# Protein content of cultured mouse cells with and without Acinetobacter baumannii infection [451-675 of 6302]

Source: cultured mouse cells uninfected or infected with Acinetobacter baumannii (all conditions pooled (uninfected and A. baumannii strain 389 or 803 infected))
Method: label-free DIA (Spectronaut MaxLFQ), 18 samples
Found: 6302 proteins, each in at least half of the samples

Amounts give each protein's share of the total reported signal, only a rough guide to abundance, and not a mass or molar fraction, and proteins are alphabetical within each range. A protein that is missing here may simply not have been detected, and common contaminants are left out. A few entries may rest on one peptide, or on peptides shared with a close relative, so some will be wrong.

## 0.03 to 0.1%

| Symbol | Accession | Description |
| --- | --- | --- |
| Acadl | A0A0R4J083 | Long-chain specific acyl-CoA dehydrogenase, mitochondrial |
| Acat1 | Q8QZT1 | Acetyl-CoA acetyltransferase, mitochondrial |
| Acp1 | Q9D358 | Low molecular weight phosphotyrosine protein phosphatase |
| Akr1b8 | P45377 | Aldose reductase-related protein 2 |
| Alad | P10518 | Delta-aminolevulinic acid dehydratase |
| Aldh9a1 | Q9JLJ2 | 4-trimethylaminobutyraldehyde dehydrogenase |
| Atp5me | Q06185 | ATP synthase F(0) complex subunit e, mitochondrial |
| Atp5mf | P56135 | ATP synthase F(0) complex subunit f, mitochondrial |
| Atp5pb | Q9CQQ7 | ATP synthase peripheral stalk subunit b, mitochondrial |
| Atp5po | Q9DB20 | ATP synthase peripheral stalk subunit OSCP, mitochondrial |
| Bax | Q07813 | Apoptosis regulator BAX |
| Cacybp | Q9CXW3 | Calcyclin-binding protein |
| Calm1/Calm2/Calm3 | P0DP26 | Calmodulin-1 |
| Cand1 | Q6ZQ38 | Cullin-associated NEDD8-dissociated protein 1 |
| Cd74 | P04441 | H-2 class II histocompatibility antigen gamma chain |
| Copa | Q8CIE6 | Coatomer subunit alpha |
| Copb2 | O55029 | Coatomer subunit beta' |
| Coro1c | Q9WUM4 | Coronin-1C |
| Cox6b1 | P56391 | Cytochrome c oxidase subunit 6B1 |
| Cycs | P62897 | Cytochrome c, somatic |
| Dbi | P31786 | Acyl-CoA-binding protein |
| Dhx15 | O35286 | ATP-dependent RNA helicase DHX15 |
| Eif3f | Q9DCH4 | Eukaryotic translation initiation factor 3 subunit F |
| Eif3l | Q8QZY1 | Eukaryotic translation initiation factor 3 subunit L |
| Eif4g2 | G3XA17 | Eukaryotic translation initiation factor 4, gamma 2 |
| Eif6 | O55135 | Eukaryotic translation initiation factor 6 |
| Elob | P62869 | Elongin-B |
| Eprs1 | Q8CGC7 | Bifunctional glutamate/proline--tRNA ligase |
| Erh | P84089 | Enhancer of rudimentary homolog |
| Fbl | P35550 | rRNA 2'-O-methyltransferase fibrillarin |
| Ganab | Q8BHN3 | Neutral alpha-glucosidase AB |
| Glrx | Q9QUH0 | Glutaredoxin-1 |
| Glrx3 | Q9CQM9 | Glutaredoxin-3 |
| Gnb2 | P62880 | Guanine nucleotide-binding protein G(I)/G(S)/G(T) subunit beta-2 |
| Hdlbp | Q8VDJ3 | Vigilin |
| Immt | Q8CAQ8 | MICOS complex subunit Mic60 |
| Itgb2 | P11835 | Integrin beta-2 |
| Lars1 | Q8BMJ2 | Leucine--tRNA ligase, cytoplasmic |
| Lrp1 | Q91ZX7 | Prolow-density lipoprotein receptor-related protein 1 |
| Mat2a | Q3THS6 | S-adenosylmethionine synthase isoform type-2 |
| Matr3 | Q8K310 | Matrin-3 |
| Mcm2 | P97310 | DNA replication licensing factor MCM2 |
| Mpeg1 | A1L314 | Macrophage-expressed gene 1 protein |
| Mrpl47 | Q8K2Y7 | Large ribosomal subunit protein uL29m |
| Myo1c | Q9WTI7 | Unconventional myosin-Ic |
| Myof | Q69ZN7 | Myoferlin |
| Nap1l4 | Q78ZA7 | Nucleosome assembly protein 1-like 4 |
| Nav1 | Q8CH77 | Neuron navigator 1 |
| Ndufa13 | Q9ERS2 | NADH dehydrogenase [ubiquinone] 1 alpha subcomplex subunit 13 |
| Nes | Q6P5H2 | Nestin |
| Osbpl8 | B9EJ86 | Oxysterol-binding protein-related protein 8 |
| Ostf1 | Q62422 | Osteoclast-stimulating factor 1 |
| Park7 | Q99LX0 | Parkinson disease protein 7 homolog |
| Pdcd5 | P56812 | Programmed cell death protein 5 |
| Pfdn6 | Q03958 | Prefoldin subunit 6 |
| Pgls | Q9CQ60 | 6-phosphogluconolactonase |
| Pla2g4a | P47713 | Cytosolic phospholipase A2 |
| Plek | Q9JHK5 | Pleckstrin |
| Ppp1cc | P63087 | Serine/threonine-protein phosphatase PP1-gamma catalytic subunit |
| Prkcsh | O08795 | Glucosidase 2 subunit beta |
| Prmt1 | Q9JIF0 | Protein arginine N-methyltransferase 1 |
| Prpf8 | Q99PV0 | Pre-mRNA-processing-splicing factor 8 |
| Psma6 | Q9QUM9 | Proteasome subunit alpha type-6 |
| Psmb2 | Q9R1P3 | Proteasome subunit beta type-2 |
| Psmb3 | Q9R1P1 | Proteasome subunit beta type-3 |
| Ptma | P26350 | Prothymosin alpha |
| Rac1 | P63001 | Ras-related C3 botulinum toxin substrate 1 |
| Raly | Q64012 | RNA-binding protein Raly |
| Rbmx | Q9WV02 | RNA-binding motif protein, X chromosome |
| Rpl29 | P47915 | Large ribosomal subunit protein eL29 |
| Rpl35a | O55142 | Large ribosomal subunit protein eL33 |
| Rsl1d1 | Q8BVY0 | Ribosomal L1 domain-containing protein 1 |
| S100a10 | P08207 | Protein S100-A10 |
| Slc12a4 | Q9JIS8 | Solute carrier family 12 member 4 |
| Snrpd2 | P62317 | Small nuclear ribonucleoprotein Sm D2 |
| Snx1 | Q9WV80 | Sorting nexin-1 |
| Srsf2 | Q62093 | Serine/arginine-rich splicing factor 2 |
| Sumo3 | Q9Z172 | Small ubiquitin-related modifier 3 |
| Tpp2 | Q64514 | Tripeptidyl-peptidase 2 |
| Trip12 | G5E870 | E3 ubiquitin-protein ligase TRIP12 |
| Txnl1 | Q8CDN6 | Thioredoxin-like protein 1 |
| Ube2d2 | P62838 | Ubiquitin-conjugating enzyme E2 D2 |
| Ube2i | P63280 | SUMO-conjugating enzyme UBC9 |
| Ube2m | P61082 | NEDD8-conjugating enzyme Ubc12 |
| Uqcrc1 | Q9CZ13 | Cytochrome b-c1 complex subunit 1, mitochondrial |
| Uqcrc2 | Q9DB77 | Cytochrome b-c1 complex subunit 2, mitochondrial |
| Vapa | Q9WV55 | Vesicle-associated membrane protein-associated protein A |
| Vat1 | Q62465 | Synaptic vesicle membrane protein VAT-1 homolog |
| Vdac3 | Q60931 | Non-selective voltage-gated ion channel VDAC3 |
| Wnk1 | P83741 | Serine/threonine-protein kinase WNK1 |

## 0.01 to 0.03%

| Gene | Accession | Description |
| --- | --- | --- |
| Abce1 | P61222 | ATP-binding cassette sub-family E member 1 |
| Acot7 | Q91V12 | Cytosolic acyl coenzyme A thioester hydrolase |
| Aif1 | O70200 | Allograft inflammatory factor 1 |
| Akr1b10 | G5E895 | Aldo-keto reductase family 1, member B10 (aldose reductase) |
| Alyref | O08583 | THO complex subunit 4 |
| Ap3d1 | O54774 | AP-3 complex subunit delta-1 |
| Apex1 | P28352 | DNA repair nuclease/redox regulator APEX1 |
| Arcn1 | Q5XJY5 | Coatomer subunit delta |
| Arl6ip5 | Q8R5J9 | PRA1 family protein 3 |
| Arrb2 | Q91YI4 | Beta-arrestin-2 |
| Asap2 | Q7SIG6 | Arf-GAP with SH3 domain, ANK repeat and PH domain-containing protein 2 |
| Atp5pd | Q9DCX2 | ATP synthase peripheral stalk subunit d, mitochondrial |
| Atp6v0d1 | P51863 | V-type proton ATPase subunit d 1 |
| C1qbp | Q8R5L1 | Complement component 1 Q subcomponent-binding protein, mitochondrial |
| Cad | B2RQC6 | Multifunctional protein CAD |
| Cdc37 | Q61081 | Hsp90 co-chaperone Cdc37 |
| Cmpk1 | Q9DBP5 | UMP-CMP kinase |
| Cope | O89079 | Coatomer subunit epsilon |
| Cox5b | P19536 | Cytochrome c oxidase subunit 5B, mitochondrial |
| Cox6c | Q9CPQ1 | Cytochrome c oxidase subunit 6C |
| Ctss | O70370 | Cathepsin S |
| Cyfip1 | Q7TMB8 | Cytoplasmic FMR1-interacting protein 1 |
| Dlat | Q8BMF4 | Dihydrolipoyllysine-residue acetyltransferase component of pyruvate dehydrogenase complex, mitochondrial |
| Dld | O08749 | Dihydrolipoyl dehydrogenase, mitochondrial |
| Dnm2 | G3X9G4 | dynamin GTPase |
| Dstn | Q9R0P5 | Destrin |
| Ehd1 | Q9WVK4 | EH domain-containing protein 1 |
| Eif1 | P48024 | Eukaryotic translation initiation factor 1 |
| Eif3c | Q8R1B4 | Eukaryotic translation initiation factor 3 subunit C |
| Ezr | P26040 | Ezrin |
| Fen1 | Q91Z50 | Flap endonuclease 1 |
| Fmnl1 | Q9JL26 | Formin-like protein 1 |
| Glo1 | Q9CPU0 | Lactoylglutathione lyase |
| Gsto1 | O09131 | Glutathione S-transferase omega-1 |
| Gusb | P12265 | Beta-glucuronidase |
| H1-0 | P10922 | Histone H1.0 |
| Hars1 | Q61035 | Histidine--tRNA ligase, cytoplasmic |
| Hk2 | O08528 | Hexokinase-2 |
| Hk3 | Q3TRM8 | Hexokinase-3 |
| Hnrnph1 | O35737 | Heterogeneous nuclear ribonucleoprotein H |
| Hprt1 | P00493 | Hypoxanthine-guanine phosphoribosyltransferase |
| Hsd17b10 | Q99N15 | 17beta-hydroxysteroid dehydrogenase type 10/short chain L-3-hydroxyacyl-CoA dehydrogenase |
| Hsd17b12 | O70503 | Very-long-chain 3-oxoacyl-CoA reductase |
| Hsph1 | Q61699 | Heat shock protein 105 kDa |
| Iap | P03975 | IgE-binding protein |
| Idh2 | P54071 | Isocitrate dehydrogenase [NADP], mitochondrial |
| Ifitm3 | Q9CQW9 | Interferon-induced transmembrane protein 3 |
| Impa1 | Q924B0 | Inositol-1-monophosphatase |
| Inpp5d | Q9ES52 | Phosphatidylinositol 3,4,5-trisphosphate 5-phosphatase 1 |
| Lbr | Q3U9G9 | Delta(14)-sterol reductase LBR |
| Lgals3bp | Q07797 | Galectin-3-binding protein |
| Lipa | Q9Z0M5 | Lysosomal acid lipase/cholesteryl ester hydrolase |
| Lmnb1 | P14733 | Lamin-B1 |
| Mcm4 | P49717 | DNA replication licensing factor MCM4 |
| Mtap | Q9CQ65 | S-methyl-5'-thioadenosine phosphorylase |
| Mthfd1 | Q922D8 | C-1-tetrahydrofolate synthase, cytoplasmic |
| Napa | Q9DB05 | Alpha-soluble NSF attachment protein |
| Ndufs1 | Q91VD9 | NADH-ubiquinone oxidoreductase 75 kDa subunit, mitochondrial |
| Ndufs3 | Q9DCT2 | NADH dehydrogenase [ubiquinone] iron-sulfur protein 3, mitochondrial |
| Niban1 | Q3UW53 | Protein Niban 1 |
| Nmt1 | O70310 | Glycylpeptide N-tetradecanoyltransferase 1 |
| Nop56 | Q9D6Z1 | Nucleolar protein 56 |
| Nsdhl | Q9R1J0 | Sterol-4-alpha-carboxylate 3-dehydrogenase, decarboxylating |
| Nudc | O35685 | Nuclear migration protein nudC |
| Oas1a | P11928 | 2'-5'-oligoadenylate synthase 1A |
| Ola1 | Q9CZ30 | Obg-like ATPase 1 |
| Paics | Q9DCL9 | Bifunctional phosphoribosylaminoimidazole carboxylase/phosphoribosylaminoimidazole succinocarboxamide synthetase |
| Parp1 | Q921K2 | Poly [ADP-ribose] polymerase |
| Pdcd6ip | Q9WU78 | Programmed cell death 6-interacting protein |
| Pepd | Q11136 | Xaa-Pro dipeptidase |
| Pfkp | Q9WUA3 | ATP-dependent 6-phosphofructokinase, platelet type |
| Pgk2 | P09041 | Phosphoglycerate kinase 2 |
| Picalm | Q7M6Y3 | Phosphatidylinositol-binding clathrin assembly protein |
| Plin3 | Q9DBG5 | Perilipin-3 |
| Pnp | P23492 | Purine nucleoside phosphorylase |
| Pon3 | Q62087 | Serum paraoxonase/lactonase 3 |
| Por | P37040 | NADPH--cytochrome P450 reductase |
| Ppid | Q9CR16 | Peptidyl-prolyl cis-trans isomerase D |
| Ppp1ca | P62137 | Serine/threonine-protein phosphatase PP1-alpha catalytic subunit |
| Ppt1 | O88531 | Palmitoyl-protein thioesterase 1 |
| Prdx3 | P20108 | Thioredoxin-dependent peroxide reductase, mitochondrial |
| Prep | Q9QUR6 | Prolyl endopeptidase |
| Prkar1a | Q9DBC7 | cAMP-dependent protein kinase type I-alpha regulatory subunit |
| Prpf19 | Q99KP6 | Pre-mRNA-processing factor 19 |
| Prps1 | Q9D7G0 | Ribose-phosphate pyrophosphokinase 1 |
| Psma3 | O70435 | Proteasome subunit alpha type-3 |
| Psma5 | Q9Z2U1 | Proteasome subunit alpha type-5 |
| Psmb6 | Q60692 | Proteasome subunit beta type-6 |
| Psmb8 | P28063 | Proteasome subunit beta type-8 |
| Psmc1 | P62192 | 26S proteasome regulatory subunit 4 |
| Psmc6 | P62334 | 26S proteasome regulatory subunit 10B |
| Psmd1 | Q3TXS7 | 26S proteasome non-ATPase regulatory subunit 1 |
| Psmd12 | Q9D8W5 | 26S proteasome non-ATPase regulatory subunit 12 |
| Psmd14 | O35593 | 26S proteasome non-ATPase regulatory subunit 14 |
| Ptms | Q9D0J8 | Parathymosin |
| Puf60 | Q3UEB3 | Poly(U)-binding-splicing factor PUF60 |
| Pycard | A0A0U1RQ20 | PYD and CARD domain containing |
| Rab14 | Q91V41 | Ras-related protein Rab-14 |
| Rbbp4 | Q60972 | Histone-binding protein RBBP4 |
| Rbm39 | Q8VH51 | RNA-binding protein 39 |
| Rhoc | Q62159 | Rho-related GTP-binding protein RhoC |
| Rpl37a | P61514 | Large ribosomal subunit protein eL43 |
| Rps27 | Q6ZWU9 | Small ribosomal subunit protein eS27 |
| Rps27l | Q6ZWY3 | Small ribosomal subunit protein eS27-like |
| Rps29 | P62274 | Small ribosomal subunit protein uS14 |
| Ruvbl1 | P60122 | RuvB-like 1 |
| Ruvbl2 | Q9WTM5 | RuvB-like 2 |
| Samhd1 | Q60710 | Deoxynucleoside triphosphate triphosphohydrolase SAMHD1 |
| Septin11 | Q8C1B7 | Septin-11 |
| Serpinb6 | Q60854 | Serpin B6 |
| Sf1 | D3YZC9 | Splicing factor 1 |
| Sf3b1 | G5E866 | Splicing factor 3b, subunit 1 |
| Slc25a11 | Q9CR62 | Mitochondrial 2-oxoglutarate/malate carrier protein |
| Slc25a12 | Q8BH59 | Electrogenic aspartate/glutamate antiporter SLC25A12, mitochondrial |
| Snrnp70 | Q62376 | U1 small nuclear ribonucleoprotein 70 kDa |
| Snrpa1 | P57784 | U2 small nuclear ribonucleoprotein A' |
| Snrpb/Snrpn | P27048 | Small nuclear ribonucleoprotein-associated protein B |
| Snrpe | P62305 | Small nuclear ribonucleoprotein E |
| Snu13 | Q9D0T1 | NHP2-like protein 1 |
| Stk4 | Q9JI11 | Serine/threonine-protein kinase 4 |
| Strap | Q9Z1Z2 | Serine-threonine kinase receptor-associated protein |
| Stt3a | P46978 | Dolichyl-diphosphooligosaccharide--protein glycosyltransferase subunit STT3A |
| Sub1 | P11031 | Activated RNA polymerase II transcriptional coactivator p15 |
| Tcirg1 | Q9JHF5 | V-type proton ATPase subunit a |
| Tmsb4x | P20065 | Thymosin beta-4 |
| Top1 | Q04750 | DNA topoisomerase 1 |
| Tpd52l2 | Q9CYZ2 | Tumor protein D54 |
| Tra2b | P62996 | Transformer-2 protein homolog beta |
| Twf1 | Q91YR1 | Twinfilin-1 |
| Txndc5 | Q91W90 | Thioredoxin domain-containing protein 5 |
| U2af2 | P26369 | Splicing factor U2AF 65 kDa subunit |
| Ufm1 | P61961 | Ubiquitin-fold modifier 1 |
| Uggt1 | Q6P5E4 | UDP-glucose:glycoprotein glucosyltransferase 1 |
| Usp14 | Q9JMA1 | Ubiquitin carboxyl-terminal hydrolase 14 |
| Ywhaq | P68254 | 14-3-3 protein theta |